**Prkca Protein kinase C, Mesocricetus auratus**

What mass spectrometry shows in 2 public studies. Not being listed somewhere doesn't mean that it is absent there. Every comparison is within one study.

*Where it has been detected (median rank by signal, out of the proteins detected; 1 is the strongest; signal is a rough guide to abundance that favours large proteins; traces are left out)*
- inferior colliculus; rank 580 of 5000 (1 study)
- BHK-21 cells; rank 1300 of 7000 (1 study)

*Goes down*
- hamster BHK-21 fibroblast cells; 4 °C cold exposure vs 37 °C: 1.3× (n=4)